**MBOAT7 Membrane bound O-acyltransferase domain containing 7 in Canis lupus**

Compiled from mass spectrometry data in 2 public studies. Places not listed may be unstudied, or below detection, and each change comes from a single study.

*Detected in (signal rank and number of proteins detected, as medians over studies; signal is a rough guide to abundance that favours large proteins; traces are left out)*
- endothelial colony-forming cells [no. 4000 of 7200 (1 study)]

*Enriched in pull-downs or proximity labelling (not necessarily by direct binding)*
- claudin 14 pull-down vs GFP alone — anti-GFP pull-downs from MDCK-C7 cells expressing tagged human claudins or GFP — 2.5x (n=4)
- claudin 15 pull-down vs GFP alone — anti-GFP pull-downs from MDCK-C7 cells expressing tagged human claudins or GFP — 5.2x (n=4)
- claudin 18.1 pull-down vs GFP alone — anti-GFP pull-downs from MDCK-C7 cells expressing tagged human claudins or GFP — 2.4x (n=4)
- claudin 18.2 pull-down vs GFP alone — anti-GFP pull-downs from MDCK-C7 cells expressing tagged human claudins or GFP — 2.9x (n=4)
- claudin 24 pull-down vs GFP alone — anti-GFP pull-downs from MDCK-C7 cells expressing tagged human claudins or GFP — 2.2x (n=4)